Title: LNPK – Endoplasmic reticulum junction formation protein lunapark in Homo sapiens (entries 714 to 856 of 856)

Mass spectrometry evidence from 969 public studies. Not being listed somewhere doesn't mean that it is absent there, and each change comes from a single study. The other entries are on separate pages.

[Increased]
* small extracellular vesicles from the supernatant of human iPSC-derived astrocytes | JC polyomavirus infection (day 14) vs mock infection | 2-fold (n=4)
* human iPSC-derived endothelial cells vs human induced pluripotent stem cells | iPSC-derived endothelial cells (day 21) vs undifferentiated iPSCs | 2.8-fold (n=3)
* human induced pluripotent stem cells differentiated into keratinocytes in culture | day 17 of differentiation vs day 0 | 3.4-fold (n=5)
* human KOLF2.1J iPSCs differentiated into neurons in culture | day 3 of neuronal differentiation vs undifferentiated iPSCs | 3-fold (n=5)
* human KOLF2.1J iPSCs differentiated into neurons in culture | day 7 of neuronal differentiation vs undifferentiated iPSCs | 8.5-fold (n=5)
* human KOLF2.1J iPSCs differentiated into neurons in culture | day 10 of neuronal differentiation vs undifferentiated iPSCs | 8.8-fold (n=5)
* human KOLF2.1J iPSCs differentiated into neurons in culture | day 14 of neuronal differentiation vs undifferentiated iPSCs | 9-fold (n=5); this study has 2 more such comparisons
* human NGN3-inducible iPSC-derived neurons (NGN3m line) differentiated in culture | day 5 vs day 0 of doxycycline-induced NGN3 differentiation | quantified only in Day 5 (n=3)
* human NGN3-inducible iPSC-derived neurons (NGN3m line) differentiated in culture | day 5 vs day 3 of doxycycline-induced NGN3 differentiation | 2.7-fold (n=3)
* human jejunal enteroids derived from adult stem cells | apical-out suspension culture vs Matrigel culture, both in differentiation medium for 6 days | 1.7-fold (n=4)
* lysosomes isolated by Lyso-IP from human K562 CRISPRi cells (total lysosomal extract) | ATP6V1E1 knockdown vs non-targeting control | 1.5-fold (n=3)
* immortalized human KM155C25 skeletal muscle satellite cells | differentiation day 4 (96 h) vs proliferating myoblasts (day -1) | 1.5-fold (n=3)
* human LNCaP cells | compound T (48 h) vs DMSO | 1.5-fold (n=3)
* human LUHMES cells differentiated towards neurons in culture | day 15 of differentiation vs day 0, wild type | 6.6-fold (n=3)
* membrane proteins from human lung adenocarcinoma cell lines | CL1-5 cell line vs CL1-0 cell line | 3.5-fold (n=3)
* human MCF7 breast cancer cells | tamoxifen-resistant (TAMR) vs parental, both serum-starved and unstimulated | 1.6-fold (n=3)
* human MCF7 breast cancer cells | tamoxifen-resistant (TAMR) cells with 4-hydroxytamoxifen vs parental cells in normal medium | 1.6-fold (n=3)
* human MDA-MB-231 breast cancer cells | Melbourne Medium vs conventional DMEM, both in 2D culture | 1.7-fold (n=4)
* human MDA-MB-231 breast cancer cells vs human MCF-10A breast epithelial cells | MDA-MB-231 triple-negative breast cancer cells vs non-tumorigenic MCF-10A cells | 1.8-fold (n=9)
* human MDA-MB-231 triple-negative breast cancer cells | radioresistant vs parental (radiosensitive) | 2.4-fold (n=3)
* human neuroblastoma cells | CREB knockdown vs control | 2.1-fold (n=3)
* human pancreatic ductal adenocarcinoma cells | JWJ-01-306 (5 days) vs DMSO | 1.8-fold (n=3)
* human pancreatic ductal adenocarcinoma cells | sotorasib plus JWJ-01-306 vs sotorasib alone (5 days) | 1.6-fold (n=3)
* human PaTu-8902 pancreatic cancer cells | 5 uM brequinar (24 h) vs DMSO | 1.4-fold (n=3)
* human PaTu-8902 pancreatic cancer cells | 500 nM brequinar (7 days) vs DMSO | 1.5-fold (n=3)
* human PaTu-8902 pancreatic cancer cells | 5 uM brequinar (7 days) vs DMSO | 1.7-fold (n=3)
* human PaTu-8988T pancreatic cancer cells | 5 uM brequinar (24 h) vs DMSO | 1.3-fold (n=3)
* human PC3 prostate cancer cells vs human RWPE-1 benign prostate epithelial cells | PC3 prostate cancer cells vs benign RWPE-1 cells, both in MEM | 1.7-fold (n=3)
* human ReNcell neural stem cells differentiated into neurons | day 3 vs day 0 of neuronal induction, 2D culture | 1.6-fold (n=2)
* human ReNcell neural stem cells differentiated into neurons | day 8 vs day 0 of neuronal induction, 2D culture | 2.3-fold (n=2)
* human ReNcell neural stem cells differentiated into neurons | day 18 vs day 0 of neuronal induction, 2D culture | 2.2-fold (n=2)
* human ReNcell neural stem cells differentiated into neurons | day 3 vs day 0 of neuronal induction, 3D culture | 1.4-fold (n=2); this study has 2 more such comparisons
* human RPE1 cells arrested in G1 with palbociclib | palbociclib 6 days vs 2 days | 1.6-fold (n=3)
* human RPE1 cells arrested in G1 with palbociclib | palbociclib alone (enlarged) vs palbociclib plus Torin1 for 6 days | 1.9-fold (n=3)
* human SH-SY5Y neuroblastoma cells | retinoic acid in 10% FBS for 6 days vs undifferentiated | 3.3-fold (n=3)
* human SH-SY5Y neuroblastoma cells | retinoic acid then retinoic acid plus TPA in 10% FBS for 6 days vs undifferentiated | 2.4-fold (n=3)
* human SH-SY5Y neuroblastoma cells | retinoic acid in 3% FBS for 6 days vs undifferentiated | 2.8-fold (n=3)
* human pluripotent stem cells differentiating into cerebral organoids | 4 days vs 0 min of differentiation | 1.5-fold (n=4)
* human pluripotent stem cells differentiating into cerebral organoids | 8 days vs 0 min of differentiation | 2.3-fold (n=4)
* patient-derived SU-DIPGXIII diffuse midline glioma cells | FB23-2 (8 µM, 24 h) vs DMSO | 3.9-fold (n=3)
* human SUM159 breast cancer cells | MZ1-resistant vs parental | 2.3-fold (n=4)
* PMA-differentiated human THP-1 macrophages vs human THP-1 cells | PMA-differentiated M0 macrophages vs undifferentiated THP-1 monocytes | 1.8-fold (n=3)
* human naive pluripotent stem cells differentiated in 2D culture toward trophectoderm | 2% DMSO vs N2B27 medium without DMSO | 2.1-fold
* human U1 promonocytic cells latently infected with HIV-1 | prostratin vs untreated | 1.3-fold (n=3)
* human U1 promonocytic cells latently infected with HIV-1 | DON vs untreated | 1.5-fold (n=3)
* human U1 promonocytic cells latently infected with HIV-1 | DON plus prostratin vs untreated | 1.5-fold (n=3)
* human U-2 OS osteosarcoma cells | CPSF6 knockdown vs non-silencing control, both at 39 °C | 1.6-fold (n=4)
* human U937 promonocytic cells | DON vs untreated | 1.3-fold (n=3)
* human U937 promonocytic cells | DON plus prostratin vs untreated | 1.4-fold (n=3)
* human WERI-RB1 retinoblastoma cells | etoposide-resistant WERI-ETOR vs parental WERI-RB1 | 2.8-fold (n=5)

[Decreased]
* brain microvessels isolated from post-mortem human cortex | development group (neonates and infants) vs children and adults | 1.8-fold (n=10)
* cultured human cells (FamC set) | Torin vs DMSO | 1.6-fold (n=4)
* cultured human cells (FamB set) | Torin vs DMSO | 1.4-fold (n=4)
* laser-microdissected epithelial cells from human fallopian tube lesions and high-grade serous carcinoma | invasive carcinoma vs FOXJ1-negative epithelium | 1.6-fold (n=6)
* human HCT116 colorectal cancer cells | BRG1 knockout after 8 months vs early time point | 1.5-fold (n=2)
* human induced pluripotent stem cells 201B7 vs human dermal fibroblasts HDF1388 in culture | iPSC 201B7 vs parental dermal fibroblasts | 14-fold (n=3)
* infrarenal abdominal aorta tissue from human adults | aneurysm tissue without thrombus vs control aorta | 2.6-fold (n=5)
* human K029A melanoma cells | chronic BRAF-inhibitor resistant vs parental, both DMSO-treated | 2.5-fold (n=3)
* human K562 chronic myeloid leukemia cells and their imatinib-resistant derivative ImR | imatinib-resistant ImR vs parental K562, both drug-free | 1.6-fold (n=4)
* primary human monocyte-derived macrophages differentiated in vitro from blood CD14+ monocytes | M2a (M-CSF, then IL-4 and IL-13) vs M1 (GM-CSF, then LPS and IFN-γ) | 3.1-fold (n=4)
* primary human monocyte-derived macrophages differentiated in vitro from blood CD14+ monocytes | M2c (M-CSF, then IL-10) vs M1 (GM-CSF, then LPS and IFN-γ) | 2.7-fold (n=4)
* human induced pluripotent stem cell-derived retinal pigment epithelium monolayers | 48 h after enzymatic dissociation vs undissociated monolayer | 1.4-fold (n=3)
* human U-2 OS osteosarcoma cells | 32 °C vs 37 °C in CPSF6 knockdown cells | 1.7-fold (n=4)

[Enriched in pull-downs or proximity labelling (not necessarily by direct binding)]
* anti-FLAG pull-downs from human 293FT cells | FLAG-SPSB1 pull-down vs empty vector pull-down | 2.2-fold (n=4)
* pull-downs with NeutrAvidin beads from lysates of human bone marrow stromal cells | sHA1 pull-down vs biotin alone | quantified only in sHA1 (n=5)
* streptavidin pull-downs of biotinylated proteins from human cells expressing TurboID constructs | TurboID-KCNK3 pull-down vs YFP or empty-vector control | quantified only in TurboID-KCNK3 (n=4)
* GFP pull-downs from human cultured epithelial cells | TXNDC15-GFP pull-down vs control IP | quantified only in TXNDC15-GFP IP (n=2)
* anti-HA pull-downs from human glioblastoma cells | CD47 pull-down vs control vector | 4.5-fold (n=3)
* streptavidin pull-downs of biotinylated proteins from human HEK293 cells | TurboID-CFTR WT pull-down vs non-transfected cells | quantified only in TurboID-CFTR WT (n=4)
* Strep-Tactin pull-downs from human HEK293 Jump-In cells expressing Strep-HA tagged bait | SLC6A8 wild-type pull-down vs GFP alone | quantified only in SLC6A8 WT (n=2)
* Strep-Tactin pull-downs from human HEK293T cells transiently transfected with Strep/FLAG-tagged bait | TTC30A wild type pull-down vs RAF1 control pull-down | 4-fold (n=6)
* Strep-Tactin pull-downs from human HEK293T cells transiently transfected with Strep/FLAG-tagged bait | TTC30B wild type pull-down vs RAF1 control pull-down | 4.1-fold (n=6)
* anti-FLAG pull-downs from human HEK293T cells co-expressing PLD3 and FICD | PLD3-FLAG pull-down vs untagged PLD3 control | 8.8-fold (n=3)
* anti-FLAG pull-downs from mitochondria of human HEK293T cells | TOMM22-FLAG pull-down vs empty vector pull-down, both after tBu-PhoX crosslinking | 2.6-fold (n=5)
* human HEK293T cells expressing EMC3-mScarlet epitope-tag constructs | ER-tag anti-HA IP vs control-tag IP | quantified only in ER IP (n=3)
* streptavidin pull-downs from ER membrane fractions of human HEK293T cells treated with oleic acid | TurboID-TMEM120A vs TurboID-NES | 9.8-fold (n=3)
* streptavidin pull-downs of biotinylated proteins from human HMC-1.2 mast cell leukemia cells expressing IRE1α-TurboID vs streptavidin pull-downs of biotinylated proteins from human HMC-1.2 mast cell leukemia cells expressing V5-TurboID | IRE1α-TurboID vs V5-TurboID control, both with DMSO | quantified only in IRE1a DMSO (n=3)
* streptavidin pull-downs of biotinylated proteins from human HMC-1.2 mast cell leukemia cells expressing IRE1α-TurboID vs streptavidin pull-downs of biotinylated proteins from human HMC-1.2 mast cell leukemia cells expressing V5-TurboID | IRE1α-TurboID vs V5-TurboID control, both with tunicamycin | 8-fold (n=3)
* streptavidin pull-downs of biotinylated proteins from human HMC-1.2 mast cell leukemia cells expressing IRE1β-TurboID vs streptavidin pull-downs of biotinylated proteins from human HMC-1.2 mast cell leukemia cells expressing V5-TurboID | IRE1β-TurboID vs V5-TurboID control, both with tunicamycin | 3.4-fold (n=3)
* GFP-Trap pull-downs from lentivirally transduced human HUVECs | mEGFP-SEC22B pull-down vs mEGFP alone pull-down | quantified only in SEC22B-GFP (n=3)
* streptavidin pull-downs of miniTurbo proximity labelling in human KBM7 cells | APH1A-miniTurbo pull-down vs GFP-miniTurbo, both DMSO | 3.2-fold (n=3)
* anti-GFP pull-downs from human MCF-7 cells overexpressing GFP-tagged proteins vs anti-GFP pull-downs from human MCF-7 cells overexpressing GFP | GFP-TSPN6 pull-down vs GFP alone | quantified only in GFP-TSPN6 (n=4)
* BioID proximity-labelled proteins from human T-REx HEK293 cells | Env BioID vs negative control | 8.9-fold (n=4)
* BioID proximity-labelled proteins from human T-REx HEK293 cells | NS2A BioID vs negative control | 9.5-fold (n=3)
* BioID proximity-labelled proteins from human T-REx HEK293 cells | NS4A BioID vs negative control | 22-fold (n=4)
* BioID proximity-labelled proteins from human T-REx HEK293 cells | NS4B BioID vs negative control | 14-fold (n=4)

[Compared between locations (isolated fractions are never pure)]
* Homo sapiens | primary adipocytes vs stromal vascular fraction | 1.6-fold higher (n=7)
* Homo sapiens CD4+ T cells | membrane/organelle fraction vs cytosol, resting cells | 6.4-fold higher (n=3)
* cortical brain tissue of healthy adult humans | isolated cerebral vessels vs bulk cortical tissue | 3-fold higher (n=4)
* laser-capture microdissected formalin-fixed lung tissue from humans | fibroblastic foci vs IPF alveoli | 2.1-fold higher (n=12)
* Homo sapiens | fibroblasts vs iPSCs | 8.4-fold higher (n=3)
* Homo sapiens | foreskin fibroblasts vs H9 embryonic stem cells | 3.3-fold higher (n=3)
* Homo sapiens | foreskin fibroblasts vs HS980 embryonic stem cells | 2.8-fold higher (n=3)
* Homo sapiens foreskin fibroblasts | nuclear vs cytoplasmic fraction, mock-infected | 3.3-fold lower (n=3)
* Homo sapiens plasma membrane | HBMEC/ciB vs hCMEC/D3 plasma membrane | 3.9-fold lower (n=3)
* Homo sapiens | immortalized HCMEC/D3 cells vs primary HBMVEC | 2.9-fold higher (n=3)
* Homo sapiens HEK293F cells | nuclear fraction vs cytoplasmic fraction | 3.3-fold lower (n=4)
* human HEK293T cells expressing cleavable epitope-tagged REEP5 | microsomes vs cell lysate | 2.7-fold higher (n=3)
* human HEK293T cells expressing cleavable epitope-tagged SEC61b | microsomes vs cell lysate | 2.1-fold higher (n=3)
* Homo sapiens | HepG2 cells vs PH5CH hepatocytes | 1.5-fold higher (n=3)
* Homo sapiens | HT-29 cells vs iPSCs | 2.9-fold higher (n=3)
* Homo sapiens iPSC-derived cortical neurons | neurites vs somata, wild-type ZNF804A | 1.8-fold higher (n=5)
* Homo sapiens | KURAMOCHI vs OVSAHO cells | 3.3-fold higher (n=6)
* Homo sapiens | KURAMOCHI vs NIHOVCAR3 cells | 2.7-fold higher (n=6)
* sorted cells of the IDH1-mutant astrocytoma-derived line LGG275 after growth factor withdrawal | CD44-negative GLAST-negative oligodendrocyte-like cells vs CD44-positive GLAST-positive astrocyte-like cells | 1.7-fold lower (n=3)
* Homo sapiens | liver sinusoidal endothelial cells vs hepatocytes | 6.7-fold lower (n=3)
* extracellular vesicles from human MDA-MB-231 breast cancer cells | MoVes vs small EVs | 1.9-fold higher (n=3)
* human neural stem cells | nucleus vs whole cell input | 1.6-fold lower (n=4)
* Homo sapiens | islets vs exocrine tissue, non-pregnant | 1.8-fold higher (n=6)
* Homo sapiens | PC3 vs 22RV1 cells, both vehicle controls in full medium | 1.8-fold higher (n=2)
* Homo sapiens | RKO cells vs iPSCs | 3-fold higher (n=3)
* Homo sapiens | subacromial bursa vs supraspinatus tendon | 1.4-fold lower (n=7)
* Homo sapiens trophectoderm stem cells | extruded nanovesicles vs whole cell lysate | 2.6-fold higher (n=5)
* Homo sapiens | whole adipose tissue vs stromal vascular fraction | 1.6-fold higher (n=7)

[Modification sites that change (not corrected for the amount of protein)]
* S177 phosphorylation (Q9C0E8): differentiated human SGBS adipocytes at day 12 vs human SGBS preadipocytes | differentiated adipocytes (solvent) vs preadipocytes | 3-fold higher (n=4)
* S182 phosphorylation (Q9C0E8): washed blood platelets from healthy adult volunteers | CRP-XL (10 µg/ml, 5 min) vs resting | 1.6-fold lower (n=5)
* S182 phosphorylation (Q9C0E8): human cardiac myocytes (HCM) in culture | 10% serum (10 min) vs untreated | 6.6-fold higher (n=4)
* S182 phosphorylation (Q9C0E8): human U251 glioblastoma cells | 10 µM ALGERNON (72 h) vs untreated | 3.1-fold higher (n=4)
* S194 phosphorylation (Q9C0E8): human BT-474 cells | 10% serum (10 min) vs untreated | 4.8-fold higher (n=4)
* S194 phosphorylation (Q9C0E8): human cardiac myocytes (HCM) in culture | 10% serum (10 min) vs untreated | 5-fold higher (n=4)
* S194 phosphorylation (Q9C0E8): human DLD-1 cells | 10% serum (10 min) vs untreated | 15-fold higher (n=4)
* S194 phosphorylation (Q9C0E8): human HaCaT cells | 10% serum (10 min) vs untreated | 9.2-fold higher (n=4)
* S194 phosphorylation (Q9C0E8): human HepG2 cells | 10% serum (10 min) vs untreated | 7.8-fold higher (n=4)
* S194 phosphorylation (Q9C0E8): human MIA PaCa-2 cells | 10% serum (10 min) vs untreated | 2.6-fold higher (n=4)
* S194 phosphorylation (Q9C0E8): human ML-1 cells | 10% serum (10 min) vs untreated | 8.2-fold higher (n=4)
* S194 phosphorylation (Q9C0E8): human PANC-1 pancreatic carcinoma cells | vvDD-IL2 vaccinia virus infection vs mock | 1.3-fold higher (n=4)
* S194 phosphorylation (Q9C0E8): human skin-derived mast cells cultured from skin | SCF (8 min) vs untreated | quantified only in SCF 8 min (n=3)
* S194 phosphorylation (Q9C0E8): human skin-derived mast cells cultured from skin | SCF (30 min) vs untreated | quantified only in SCF 30 min (n=3)
* S194 phosphorylation (Q9C0E8): human skin-derived mast cells cultured from foreskin tissue | SCF (8 min) vs untreated | quantified only in SCF 8 min (n=3)
* S194 phosphorylation (Q9C0E8): human skin-derived mast cells cultured from foreskin tissue | SCF (30 min) vs untreated | quantified only in SCF 30 min (n=3)
* S217 phosphorylation (Q9C0E8): human cardiac myocytes (HCM) in culture | 10% serum (10 min) vs untreated | 40-fold higher (n=4)
* S227 phosphorylation (Q9C0E8): human A549 cells | HBSS starvation (1 h) vs fed DMEM | 2.1-fold lower (n=6)
* S227 phosphorylation (Q9C0E8): human MDA-MB-231 breast cancer cells | 500 nM HSND80 (24 h) vs DMSO | 2-fold lower (n=4)
* S321 phosphorylation (Q9C0E8): human HaCaT cells | 10% serum (10 min) vs untreated | 2.8-fold higher (n=4)
* S321 phosphorylation (Q9C0E8): human skin-derived mast cells cultured from skin | SCF (30 min) vs untreated | 2-fold higher (n=3)
* S321 phosphorylation (Q9C0E8): human skin-derived mast cells cultured from foreskin tissue | SCF (30 min) vs untreated | 2-fold higher (n=3)
* S384 phosphorylation (Q9C0E8): differentiated human SGBS adipocytes at day 12 | 2 µM rosiglitazone vs solvent control | quantified only in rosiglitazone (n=4)
* S386 phosphorylation (Q9C0E8): human A549-ACE2 cells | SARS-CoV-2 infection (24 h) vs mock | 3.9-fold higher (n=3)
* S386 phosphorylation (Q9C0E8): human OVCAR5 ovarian cancer cells | cisplatin for 24 h vs untreated, V5-CT45 cells | 2.5-fold higher (n=4)
* S386 phosphorylation (Q9C0E8): human pluripotent stem cells differentiating into cerebral organoids | 4 days vs 0 min of differentiation | 2-fold higher (n=4)
* S386 phosphorylation (Q9C0E8): human pluripotent stem cells differentiating into cerebral organoids | 8 days vs 0 min of differentiation | 2.5-fold higher (n=4)
* T179 phosphorylation (Q9C0E8): human RPE-1 retinal pigment epithelial cells | DYRK1A(WT)-SFB overexpression vs parental | 2.9-fold higher (n=4)
* T179 phosphorylation (Q9C0E8): human RPE-1 retinal pigment epithelial cells | kinase-dead DYRK1A(K188R)-SFB vs wild-type DYRK1A-SFB overexpression | 2.8-fold lower (n=4)